# LOC100785758 Ubiquitin, Glycine max [I1L0E5]

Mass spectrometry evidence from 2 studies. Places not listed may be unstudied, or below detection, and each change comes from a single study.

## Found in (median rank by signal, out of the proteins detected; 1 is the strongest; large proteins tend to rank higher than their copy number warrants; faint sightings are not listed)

- miso (microbial community with Glycine max)  no. 190 of 1200 (1 study)
- tempeh (microbial community with Glycine max)  no. 400 of 1100 (1 study)
- root  no. 1400 of 5500 (1 study)

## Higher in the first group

- roots including hypocotyl of 4-day-old soybean seedlings, cultivar Enrei; flooding (2 days) vs non-flooded, in wild type: 1.5× (n=3)